# Gallus gallus PCBP4, Uncharacterized protein

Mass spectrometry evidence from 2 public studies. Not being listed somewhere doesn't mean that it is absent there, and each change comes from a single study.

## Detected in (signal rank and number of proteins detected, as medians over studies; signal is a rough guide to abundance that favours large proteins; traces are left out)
* midbrain  no. 2100 of 5800 (1 study)
* chondrogenic micromass culture  no. 3000 of 5900 (1 study)

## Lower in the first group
* chondrogenic micromass cultures from chicken embryonic limb bud chondroprogenitor cells | day 6 vs day 1 of chondrogenic culture | 2.5× (n=3)